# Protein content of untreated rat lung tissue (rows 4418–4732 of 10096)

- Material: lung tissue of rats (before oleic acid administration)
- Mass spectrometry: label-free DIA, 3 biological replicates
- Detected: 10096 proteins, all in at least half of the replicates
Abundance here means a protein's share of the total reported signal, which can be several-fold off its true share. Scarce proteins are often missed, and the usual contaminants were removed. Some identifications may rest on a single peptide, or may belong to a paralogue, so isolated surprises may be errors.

- Sdk1 (Sidekick cell adhesion molecule 1); 15 ppm
- ENSRNOG00000067603 (Ig-like domain-containing protein); 15 ppm
- Lrrfip2 (Leucine-rich repeat flightless-interacting protein 2); 15 ppm
- Filip1l (Filamin A interacting protein 1-like); 15 ppm
- Rin2 (Ras and Rab interactor 2); 15 ppm
- Trhde (Thyrotropin-releasing hormone-degrading ectoenzyme); 15 ppm
- Tekt1 (Tektin-1); 15 ppm
- Grsf1 (G-rich RNA sequence binding factor 1); 15 ppm
- Cyp2u1 (Cytochrome P450 2U1); 15 ppm
- Ear1l1 (Ribonuclease 16); 15 ppm
- Dpm1 (Dolichol-phosphate mannosyltransferase subunit 1); 15 ppm
- Smpdl3b (Acid sphingomyelinase-like phosphodiesterase); 15 ppm
- Myorg (Myogenesis regulating glycosidase); 15 ppm
- Slc6a2 (Transporter); 15 ppm
- Erc2 (ERC protein 2); 15 ppm
- Dock10 (Dedicator of cytokinesis 10); 15 ppm
- Plrg1 (Pleiotropic regulator 1); 15 ppm
- Xrcc6 (X-ray repair cross complementing 6); 15 ppm
- Rps12l7 (40S ribosomal protein S12); 15 ppm
- Cryz (Quinone oxidoreductase); 15 ppm
- Mlycd (Malonyl-CoA decarboxylase, mitochondrial); 15 ppm
- Zcchc8 (Zinc finger CCHC domain-containing protein 8); 15 ppm
- Commd1 (COMM domain-containing protein 1); 15 ppm
- Irf3 (Interferon regulatory factor 3); 15 ppm
- Lyplal1 (palmitoyl-protein hydrolase); 15 ppm
- Med14 (Mediator of RNA polymerase II transcription subunit 14); 15 ppm
- Vps41 (Vacuolar protein sorting-associated protein 41 homolog); 15 ppm
- Mmgt1 (ER membrane protein complex subunit 5); 15 ppm
- Lactb2 (Endoribonuclease LACTB2); 15 ppm
- Inpp5f (Inositol polyphosphate-5-phosphatase F); 15 ppm
- Ascc2 (Activating signal cointegrator 1 complex subunit 2); 15 ppm
- Psmd8 (26S proteasome non-ATPase regulatory subunit 8); 15 ppm
- Camkk1 (Calcium/calmodulin-dependent protein kinase kinase 1); 15 ppm
- Hectd3 (HECT domain E3 ubiquitin protein ligase 3); 15 ppm
- Mrps22 (Mitochondrial ribosomal protein S22); 15 ppm
- Arl15 (ADP-ribosylation factor like GTPase 15); 15 ppm
- Pom121 (Nuclear envelope pore membrane protein POM 121); 15 ppm
- Fcsk (Fucose kinase); 15 ppm
- Dph2 (2-(3-amino-3-carboxypropyl)histidine synthase subunit 2); 15 ppm
- Gabarapl2 (Gamma-aminobutyric acid receptor-associated protein-like 2); 15 ppm
- Coasy (Coenzyme A synthase); 15 ppm
- Ralgapa2 (Ral GTPase-activating protein subunit alpha-2); 15 ppm
- Triap1 (TP53 regulated inhibitor of apoptosis 1); 15 ppm
- Rab28 (Ras-related protein Rab-28); 15 ppm
- Exoc3l4 (Exocyst complex component 3-like 4); 15 ppm
- Ldlr (Low-density lipoprotein receptor); 15 ppm
- Pdcl (Phosducin-like protein); 15 ppm
- ENSRNOG00000066281 (Ig-like domain-containing protein); 15 ppm
- Setdb1 (SET domain bifurcated histone lysine methyltransferase 1); 15 ppm
- Kcmf1 (E3 ubiquitin-protein ligase KCMF1); 15 ppm
- Hsd11b2 (11-beta-hydroxysteroid dehydrogenase type 2); 15 ppm
- Wdr82 (WD repeat domain 82); 15 ppm
- Specc1 (Sperm antigen with calponin homology and coiled-coil domains 1); 15 ppm
- Dennd6a (DENN domain containing 6A); 15 ppm
- Fbxo3 (F-box only protein 3); 15 ppm
- Amacr (Alpha-methylacyl-CoA racemase); 15 ppm
- Armt1 (Damage-control phosphatase ARMT1); 15 ppm
- Dctn5 (Dynactin subunit 5); 15 ppm
- Fam8a1 (Family with sequence similarity 8, member A1); 15 ppm
- Psma8 (Proteasome subunit alpha type); 15 ppm
- Dennd4b (DENN domain containing 4B); 15 ppm
- Cdkn1b (Cyclin-dependent kinase inhibitor 1B); 15 ppm
- Wdr12 (Ribosome biogenesis protein WDR12); 15 ppm
- Thtpa (Thiamine-triphosphatase); 15 ppm
- Pex6 (Peroxisomal ATPase PEX6); 15 ppm
- Irgm (Immunity-related GTPase family M protein); 15 ppm
- Tmem168 (Transmembrane protein 168); 15 ppm
- Arid1b (AT-rich interaction domain 1B); 15 ppm
- Rnf181 (E3 ubiquitin-protein ligase RNF181); 15 ppm
- Smpd4 (Sphingomyelin phosphodiesterase 4); 15 ppm
- Alg3 (Dol-P-Man:Man(5)GlcNAc(2)-PP-Dol alpha-1,3-mannosyltransferase); 15 ppm
- Gcc1 (GRIP and coiled-coil domain containing 1); 15 ppm
- Ptpmt1 (Phosphatidylglycerophosphatase and protein-tyrosine phosphatase 1); 15 ppm
- Rnf40 (E3 ubiquitin-protein ligase BRE1B); 15 ppm
- Sord (Sorbitol dehydrogenase); 15 ppm
- Nt5c3b (7-methylguanosine phosphate-specific 5'-nucleotidase); 15 ppm
- Nup43 (LOC683983 protein); 15 ppm
- Cbx3l2 (Chromo domain-containing protein); 15 ppm
- Dhx30 (ATP-dependent RNA helicase DHX30); 15 ppm
- Fam20b (FAM20B, glycosaminoglycan xylosylkinase); 15 ppm
- Rbm6 (RNA binding motif protein 6); 15 ppm
- Itgax (Integrin subunit alpha X); 15 ppm
- Hspa14 (Heat shock 70 kDa protein 14); 15 ppm
- AABR07006081.1 (Golgi apparatus membrane protein TVP23 homolog); 15 ppm
- Ciz1 (CDKN1A interacting zinc finger protein 1); 15 ppm
- Xab2 (Pre-mRNA-splicing factor SYF1); 15 ppm
- Atpaf2 (ATP synthase mitochondrial F1 complex assembly factor 2); 15 ppm
- Rpl22 (Large ribosomal subunit protein eL22); 15 ppm
- Yod1 (Ubiquitin thioesterase OTU1); 15 ppm
- Alg11 (GDP-Man:Man(3)GlcNAc(2)-PP-Dol alpha-1,2-mannosyltransferase); 15 ppm
- Fer (Tyrosine-protein kinase Fer); 15 ppm
- Padi2 (Protein-arginine deiminase type-2); 15 ppm
- Krtcap2 (Dolichyl-diphosphooligosaccharide--protein glycosyltransferase subunit KCP2); 15 ppm
- Fundc2 (FUN14 domain-containing protein 2); 15 ppm
- Dcaf11 (DDB1- and CUL4-associated factor 11); 15 ppm
- Mcc (MCC regulator of WNT signaling pathway); 15 ppm
- Oasl (2'-5'-oligoadenylate synthase-like protein 1); 15 ppm
- Slc25a22 (Mitochondrial glutamate carrier 1); 15 ppm
- Tlk2 (Tousled-like kinase 2); 15 ppm
- Gbp5 (Guanylate binding protein 5); 15 ppm
- Mrpl11 (Large ribosomal subunit protein uL11m); 15 ppm
- Rptor (Regulatory associated protein of MTOR, complex 1); 15 ppm
- Pla1a (Phospholipase A1 member A); 15 ppm
- Q6AY72 (UPF0449 protein C19orf25 homolog); 15 ppm
- Adap2 (Arf-GAP with dual PH domain-containing protein 2); 15 ppm
- Slc15a2 (Solute carrier family 15 member 2); 15 ppm
- Exosc9 (Exosome complex component RRP45); 15 ppm
- Gba2 (Non-lysosomal glucosylceramidase); 15 ppm
- Apba3 (Amyloid-beta A4 precursor protein-binding family A member 3); 15 ppm
- Nipsnap3a (Nipsnap homolog 3A (C. elegans)); 15 ppm
- Gas6 (Growth arrest-specific protein 6); 15 ppm
- Polr1a (DNA-directed RNA polymerase I subunit RPA1); 15 ppm
- Rttn (Rotatin); 15 ppm
- Ptdss2 (Phosphatidylserine synthase 2); 15 ppm
- Tbc1d10b (TBC1 domain family, member 10b); 15 ppm
- Dmwd (DM1 locus, WD repeat containing); 15 ppm
- Mtx3 (Metaxin); 15 ppm
- Vps33a (Vacuolar protein sorting-associated protein 33A); 15 ppm
- Fitm2 (Fat storage-inducing transmembrane protein 2); 15 ppm
- C6 (Complement component C6); 15 ppm
- Tulp3 (Tubby-like protein); 15 ppm
- Kbtbd2 (Kelch repeat and BTB domain containing 2); 15 ppm
- Appl2 (DCC-interacting protein 13-beta); 15 ppm
- Ppil3 (Peptidyl-prolyl cis-trans isomerase-like 3); 15 ppm
- Pnpla7 (Patatin-like phospholipase domain-containing protein 7); 15 ppm
- Fbxo42 (F-box protein 42); 15 ppm
- Mepce (RNA methyltransferase); 15 ppm
- Atm (Serine-protein kinase ATM); 15 ppm
- Gpx8 (Glutathione peroxidase); 15 ppm
- Rab31 (Ras-related protein Rab-31); 15 ppm
- Mfn1 (Mitofusin-1); 15 ppm
- Cpped1 (Serine/threonine-protein phosphatase CPPED1); 15 ppm
- Tle4 (Transducin-like enhancer protein 4); 15 ppm
- Nop16 (Nucleolar protein 16); 15 ppm
- Golga5 (Golgin subfamily A member 5); 15 ppm
- Q5M951 (UPF0688 protein C1orf174 homolog); 15 ppm
- Cmbl (Carboxymethylenebutenolidase homolog); 15 ppm
- Pla2g2a (Phospholipase A2, membrane associated); 15 ppm
- Nt5c (5', 3'-nucleotidase, cytosolic); 15 ppm
- Brd2 (Bromodomain-containing protein 2); 15 ppm
- Rbfox2 (RNA binding protein fox-1 homolog 2); 15 ppm
- Mtm1 (Myotubularin); 15 ppm
- Ccdc12 (Coiled-coil domain containing 12); 15 ppm
- Zmym4 (Zinc finger MYM-type containing 4); 15 ppm
- Pkp4 (Plakophilin 4); 15 ppm
- Fam210b (Family with sequence similarity 210, member B); 15 ppm
- Plxnd1 (Plexin D1); 15 ppm
- Fas (Tumor necrosis factor receptor superfamily member 6); 15 ppm
- Glt8d1 (Glycosyltransferase 8 domain-containing protein 1); 15 ppm
- Atg5 (Autophagy protein 5); 15 ppm
- Stard3nl (STARD3 N-terminal like); 15 ppm
- Dnah11 (Dynein, axonemal, heavy chain 11); 15 ppm
- Spag7 (Sperm-associated antigen 7); 15 ppm
- Soat1 (Sterol O-acyltransferase 1); 15 ppm
- Nup153 (Nuclear pore complex protein Nup153); 15 ppm
- Phyh (Phytanoyl-CoA dioxygenase, peroxisomal); 15 ppm
- Prkce (Protein kinase C epsilon type); 15 ppm
- Lmtk2 (Lemur tyrosine kinase 2); 15 ppm
- Hdhd2 (Haloacid dehalogenase-like hydrolase domain-containing protein 2); 15 ppm
- Psip1 (PC4 and SFRS1-interacting protein); 15 ppm
- Rbm22 (Pre-mRNA-splicing factor RBM22); 15 ppm
- Emc6 (ER membrane protein complex subunit 6); 15 ppm
- Uqcc2 (Ubiquinol-cytochrome-c reductase complex assembly factor 2); 15 ppm
- Ift27 (Intraflagellar transport 27); 14 ppm
- Cyp51a1 (Lanosterol 14-alpha demethylase); 14 ppm
- Hgsnat (Heparan-alpha-glucosaminide N-acetyltransferase); 14 ppm
- Cnot6l (poly(A)-specific ribonuclease); 14 ppm
- Tubgcp4 (Gamma-tubulin complex component); 14 ppm
- Tcaf2c (TRPM8 channel associated factor 2C); 14 ppm
- Scn3b (Sodium channel regulatory subunit beta-3); 14 ppm
- Wdr45b (WD repeat domain phosphoinositide-interacting protein 3); 14 ppm
- Golga7 (Golgin subfamily A member 7); 14 ppm
- ENSRNOG00000069878 (Uncharacterized protein); 14 ppm
- Smndc1 (Survival of motor neuron-related-splicing factor 30); 14 ppm
- Cd40 (Tumor necrosis factor receptor superfamily member 5); 14 ppm
- Inppl1 (Phosphatidylinositol 3,4,5-trisphosphate 5-phosphatase 2); 14 ppm
- Rdh14 (Retinol dehydrogenase 14); 14 ppm
- Ppcs (Phosphopantothenoylcysteine synthetase); 14 ppm
- Elp4 (Elongator complex protein 4); 14 ppm
- Ppp1r8 (Protein phosphatase 1, regulatory (Inhibitor) subunit 8); 14 ppm
- Ednrb (Endothelin receptor type B); 14 ppm
- Ctnnbl1 (Beta-catenin-like protein 1); 14 ppm
- AABR07065823.2 (Ig-like domain-containing protein); 14 ppm
- Abca5 (Cholesterol transporter ABCA5); 14 ppm
- Spryd7 (SPRY domain-containing protein 7); 14 ppm
- Ap1ar (Adaptor-related protein complex 1 associated regulatory protein); 14 ppm
- Araf (Serine/threonine-protein kinase A-Raf); 14 ppm
- Isg20 (Interferon stimulated exonuclease 20); 14 ppm
- Yipf3 (Protein YIPF3); 14 ppm
- Crnkl1 (Crooked neck-like protein 1); 14 ppm
- Hk3 (Hexokinase-3); 14 ppm
- L2hgdh (L-2-hydroxyglutarate dehydrogenase, mitochondrial); 14 ppm
- Exoc6b (Exocyst complex component); 14 ppm
- Ccm2 (CCM2 scaffold protein); 14 ppm
- Sart1 (U4/U6.U5 tri-snRNP-associated protein 1); 14 ppm
- Tdp2 (Tyrosyl-DNA phosphodiesterase 2); 14 ppm
- Qsox2 (Sulfhydryl oxidase); 14 ppm
- Wdr7 (WD repeat-containing protein 7); 14 ppm
- Pdxp (Chronophin); 14 ppm
- Tmcc3 (Transmembrane and coiled-coil domain family 3); 14 ppm
- Arhgap9 (Rho GTPase activating protein 9); 14 ppm
- Tpcn1 (Two pore calcium channel protein 1); 14 ppm
- Syap1 (Synapse associated protein 1); 14 ppm
- Rab43 (Ras-related protein Rab-43); 14 ppm
- Kpna2 (Importin subunit alpha); 14 ppm
- Pign (GPI ethanolamine phosphate transferase 1); 14 ppm
- Hdhd5 (Haloacid dehalogenase like hydrolase domain containing 5); 14 ppm
- Bin1 (Myc box-dependent-interacting protein 1); 14 ppm
- Twsg1 (Twisted gastrulation BMP signaling modulator 1); 14 ppm
- Pum1 (Pumilio homolog 1); 14 ppm
- Tbc1d22a (TBC1 domain family, member 22a); 14 ppm
- ENSRNOG00000065518 (phosphopyruvate hydratase); 14 ppm
- Bod1l1 (Biorientation of chromosomes in cell division 1-like 1); 14 ppm
- Frg1 (FSHD region gene 1); 14 ppm
- Timm9 (Mitochondrial import inner membrane translocase subunit Tim9); 14 ppm
- Pnkp (Polynucleotide kinase 3'-phosphatase); 14 ppm
- Rnf123 (E3 ubiquitin-protein ligase RNF123); 14 ppm
- Mideas (Mitotic deacetylase associated SANT domain protein); 14 ppm
- Lpin2 (phosphatidate phosphatase); 14 ppm
- Slc12a7 (Solute carrier family 12 member 7); 14 ppm
- Fbxo22 (F-box protein 22); 14 ppm
- ENSRNOG00000066892 (Ig-like domain-containing protein); 14 ppm
- Pik3ca (Phosphatidylinositol 4,5-bisphosphate 3-kinase catalytic subunit alpha isoform); 14 ppm
- Cd8a (T-cell surface glycoprotein CD8 alpha chain); 14 ppm
- Unc93b1 (Unc-93 homolog B1, TLR signaling regulator); 14 ppm
- Shoc2 (Leucine-rich repeat protein SHOC-2); 14 ppm
- Cd14 (Monocyte differentiation antigen CD14); 14 ppm
- Arl6ip6 (ADP-ribosylation factor-like protein 6-interacting protein 6); 14 ppm
- Bet1 (BET1 homolog); 14 ppm
- Muc1 (Mucin-1); 14 ppm
- Ppp4r2 (Protein phosphatase 4, regulatory subunit 2); 14 ppm
- Tmem115 (Transmembrane protein 115); 14 ppm
- Ctdp1 (protein-serine/threonine phosphatase); 14 ppm
- Os9 (Protein OS-9); 14 ppm
- Sh2d3c (SH2 domain containing 3C); 14 ppm
- Arrb2 (Beta-arrestin-2); 14 ppm
- Prrc2b (Proline-rich coiled-coil 2B); 14 ppm
- Manba (Beta-mannosidase); 14 ppm
- Mtmr3 (Phosphatidylinositol-3,5-bisphosphate 3-phosphatase MTMR3); 14 ppm
- C3h9orf78 (Similar to human chromosome 9 open reading frame 78); 14 ppm
- Uprt (Uracil phosphoribosyltransferase homolog); 14 ppm
- Cntn2 (Contactin-2); 14 ppm
- Xaf1 (XIAP associated factor 1); 14 ppm
- Pex5 (Peroxisomal targeting signal 1 receptor); 14 ppm
- Trabd (TraB domain containing); 14 ppm
- Zc3hav1 (Zinc finger CCCH-type antiviral protein 1); 14 ppm
- Rgcc (Regulator of cell cycle RGCC); 14 ppm
- Zdhhc5 (Palmitoyltransferase ZDHHC5); 14 ppm
- Fam89b (Leucine repeat adapter protein 25); 14 ppm
- Rps28 (Small ribosomal subunit protein eS28); 14 ppm
- Dmac2l (ATP synthase subunit s, mitochondrial); 14 ppm
- Lrrc8c (Volume-regulated anion channel subunit LRRC8C); 14 ppm
- Slc9a1 (Sodium/hydrogen exchanger 1); 14 ppm
- Rell1 (RELT-like 1); 14 ppm
- Rad54l2 (RAD54 like 2); 14 ppm
- Clptm1l (Lipid scramblase CLPTM1L); 14 ppm
- Pip5k1c (Phosphatidylinositol 4-phosphate 5-kinase type-1 gamma); 14 ppm
- Cfhr2 (Complement factor H-related 2); 14 ppm
- Rapgef4 (Rap guanine nucleotide exchange factor 4); 14 ppm
- Notch4 (Notch homolog 4,); 14 ppm
- Csf1r (Macrophage colony-stimulating factor 1 receptor); 14 ppm
- Srpk1 (non-specific serine/threonine protein kinase); 14 ppm
- Eif1 (Eukaryotic translation initiation factor 1); 14 ppm
- Bsdc1 (BSD domain containing 1); 14 ppm
- Supt6h (Transcription elongation factor spt6); 14 ppm
- Uros (uroporphyrinogen-III synthase); 14 ppm
- Ep300 (histone acetyltransferase); 14 ppm
- Ddrgk1 (DDRGK domain-containing protein 1); 14 ppm
- Keap1 (Kelch-like ECH-associated protein 1); 14 ppm
- Nbn (Nibrin); 14 ppm
- Fam98a (Protein FAM98A); 14 ppm
- Bag2 (BAG cochaperone 2); 14 ppm
- Cars1 (Cysteine--tRNA ligase, cytoplasmic); 14 ppm
- Pbx1 (PBX homeobox 1); 14 ppm
- Ddhd1 (DDHD domain containing 1); 14 ppm
- Iws1 (Protein IWS1 homolog); 14 ppm
- Dffa (DNA fragmentation factor subunit alpha); 14 ppm
- Taf8 (Transcription initiation factor TFIID subunit 8); 14 ppm
- Cpd (Carboxypeptidase D); 14 ppm
- Exosc7 (Ribosomal RNA-processing protein 42); 14 ppm
- Scarb1 (Scavenger receptor class B member 1); 14 ppm
- Nars2 (asparagine--tRNA ligase); 14 ppm
- Cfd (Complement factor D); 14 ppm
- Prpf40a (Pre-mRNA processing factor 40 homolog A); 14 ppm
- Cpne8 (Copine 8); 14 ppm
- Mgat1 (Alpha-1,3-mannosyl-glycoprotein 2-beta-N-acetylglucosaminyltransferase); 14 ppm
- Bccip (BRCA2 and CDKN1A interacting protein); 14 ppm
- Xpo5 (Exportin 5); 14 ppm
- Entpd2 (Ectonucleoside triphosphate diphosphohydrolase 2); 14 ppm
- Gimap7 (GIMAP7); 14 ppm
- Fbxo4 (F-box protein 4); 14 ppm
- Cmtr1 (Cap-specific mRNA (nucleoside-2'-O-)-methyltransferase 1); 14 ppm
- Txnl4a (N-terminal amino-acid N(alpha)-acetyltransferase NatA); 14 ppm
- Pdzd8 (PDZ domain containing 8); 14 ppm
- Lrp4 (Low-density lipoprotein receptor-related protein 4); 14 ppm
- Rab24 (Max dimerization protein 3); 14 ppm
- Hyal2 (Hyaluronidase-2); 14 ppm
- Ehhadh (Peroxisomal bifunctional enzyme); 14 ppm
- Gpn1 (GPN-loop GTPase); 14 ppm
- Ociad2 (OCIA domain containing 2); 14 ppm
- Slc31a1 (High affinity copper uptake protein 1); 14 ppm
- Xrn1 (5'-3' exoribonuclease 1); 14 ppm
- Timm10 (Mitochondrial import inner membrane translocase subunit Tim10); 14 ppm
- Maea (E3 ubiquitin-protein transferase MAEA); 14 ppm
- Dohh (Deoxyhypusine hydroxylase); 14 ppm
- Tmed1 (Transmembrane emp24 domain-containing protein 1); 14 ppm
- Mcm6 (DNA replication licensing factor MCM6); 14 ppm
- Zfyve16 (Zinc finger FYVE-type containing 16); 14 ppm
- Phactr2 (Phosphatase and actin regulator 2); 14 ppm
- Rgs3 (Regulator of G-protein signaling 3); 14 ppm
- Gtf2f1 (General transcription factor IIF subunit 1); 14 ppm
- Pdcd2 (Programmed cell death protein 2); 14 ppm
- Pold1 (DNA polymerase delta catalytic subunit); 14 ppm
- Fndc3b (Fibronectin type III domain containing 3B); 14 ppm
- Cdk16 (Cyclin-dependent kinase 16); 14 ppm